orf25, ATP synthase protein MI25 in Oryza sativa [Q8HCR5]

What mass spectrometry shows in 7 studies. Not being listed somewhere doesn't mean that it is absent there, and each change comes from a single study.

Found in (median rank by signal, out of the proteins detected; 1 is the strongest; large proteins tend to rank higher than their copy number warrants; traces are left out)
  seed: no. 220 of 6000 (1 study)
  leaf: no. 500 of 7500 (5 studies, 66 to 2500)
  shoot (Oryza sativa with Rhizoctonia solani): no. 620 of 4300 (1 study)
  shoot: no. 640 of 4300 (1 study)
  cultured cells: no. 1200 of 1900 (1 study)

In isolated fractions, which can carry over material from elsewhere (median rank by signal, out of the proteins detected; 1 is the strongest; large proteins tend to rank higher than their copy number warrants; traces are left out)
  shoot, extracellular vesicles (Oryza sativa with Rhizoctonia solani): no. 250 of 3300 (1 study)
  shoot, extracellular vesicles: no. 320 of 3900 (1 study)